UQCR-6.4, GEO11443p1, Drosophila melanogaster

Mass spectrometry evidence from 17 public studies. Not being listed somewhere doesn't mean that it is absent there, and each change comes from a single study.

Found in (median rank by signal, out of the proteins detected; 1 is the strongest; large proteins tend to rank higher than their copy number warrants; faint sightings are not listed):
  flight muscle  no. 170 of 2200 (1 study)
  prepupa  no. 440 of 6900 (1 study)
  whole body  no. 520 of 4300 (2 studies, 260 to 770)
  female reproductive tract  no. 360 of 1700 (1 study)
  head  no. 990 of 5300 (3 studies, 80 to 1100)
  male accessory gland  no. 640 of 1500 (1 study)
  testis  no. 1800 of 5700 (1 study)
  midgut  no. 1200 of 1900 (2 studies, 960 to 1400)

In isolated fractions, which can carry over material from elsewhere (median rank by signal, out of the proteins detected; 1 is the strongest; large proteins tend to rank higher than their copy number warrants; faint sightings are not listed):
  L2-4 cells, membranes  no. 260 of 3900 (1 study)
  L2-4 cells, final pellet  no. 330 of 3300 (1 study)
  L2-4 cells, soluble nuclear extract  no. 440 of 3800 (1 study)
  embryo, nucleus  no. 500 of 3600 (1 study)
  brain, mitochondria  no. 580 of 2000 (1 study)
  L2-4 cells, chromatin  no. 800 of 3400 (1 study)

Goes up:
  Fl(2)d knockdown vs lacZ control knockdown [Drosophila S2R+ cells]: quantified only in Fl(2)d knockdown (n=4)
  Lactobacillus recolonization vs germ-free [whole Drosophila melanogaster flies]: 1.7× (n=3)
  Acetobacter recolonization vs germ-free [whole Drosophila melanogaster flies]: 1.7× (n=3)

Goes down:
  P. entomophila infection (16 h) vs uninfected [dissected guts of adult male Drosophila melanogaster]: 1.6× (n=5)
  P. entomophila infection (16 h) vs uninfected [dissected guts of adult female Drosophila melanogaster]: 1.9× (n=5)
  salm knockdown vs wild type [indirect flight muscles of adult Drosophila melanogaster]: 3.8× (n=2)

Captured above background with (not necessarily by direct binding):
  Golgi Mgat2-TurboID vs cytosolic V5-TurboID labeling [NeutrAvidin pull-downs of biotinylated proteins from fat body of Drosophila melanogaster larvae 0 h after wing imaginal disc ablation]: 2.1× (n=3)

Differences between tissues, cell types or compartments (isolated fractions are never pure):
  jump muscle vs flight muscle [Drosophila melanogaster]: 16× lower (n=2)